5580166, Triosephosphate isomerase, Aedes aegypti

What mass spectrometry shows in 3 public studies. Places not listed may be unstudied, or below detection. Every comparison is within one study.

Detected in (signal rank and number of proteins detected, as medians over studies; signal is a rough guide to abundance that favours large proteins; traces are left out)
embryo (Aedes aegypti with Wolbachia pipientis)  rank 33 of 1000 (1 study)
Aag-2 cells  rank 55 of 1400 (1 study)
larva  rank 48 of 860 (1 study)
adult female  rank 45 of 450 (1 study)
Aag-2 cells (Aedes aegypti with Chikungunya virus)  rank 90 of 1300 (1 study)
testis (Aedes aegypti with Wolbachia pipientis)  rank 240 of 2400 (1 study)

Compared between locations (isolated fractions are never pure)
early embryo vs testis — Aedes aegypti — 3-fold higher (n=3)